## Isochorismatase hydrolase (ZMO0758) in Zymomonas mobilis

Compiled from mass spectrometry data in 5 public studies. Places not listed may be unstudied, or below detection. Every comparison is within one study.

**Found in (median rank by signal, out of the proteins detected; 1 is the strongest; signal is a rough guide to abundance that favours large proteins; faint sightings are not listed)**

- cultured cells [#920 of 1600 (4 studies, 870 to 1000)]

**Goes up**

- 0.15 M isobutanol vs untreated minimal medium — Zymomonas mobilis ZM4 cultures grown anaerobically — 1.6-fold (n=4)

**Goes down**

- aerobic vs anaerobic growth, rich medium, stationary phase — Zymomonas mobilis ZM4 cells grown in rich medium with glucose — 1.7-fold (n=3)